Title: AB hydrolase-1 domain-containing protein (BP3401) in Bordetella pertussis [Q7VTV2]

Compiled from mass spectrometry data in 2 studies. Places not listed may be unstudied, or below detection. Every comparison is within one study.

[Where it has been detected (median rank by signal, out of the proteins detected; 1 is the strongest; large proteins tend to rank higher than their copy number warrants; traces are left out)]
- cultured cells	#1300 of 2300 (1 study)

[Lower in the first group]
- Bordetella pertussis Tohama I cultured in Steiner-Scholte medium | hfq deletion vs wild type, both in iron-replete medium | quantified only in WT iron-replete (n=4)
- Bordetella pertussis Tohama I cultured in Steiner-Scholte medium | iron-depleted vs iron-replete medium, wild type | quantified only in WT iron-replete (n=4)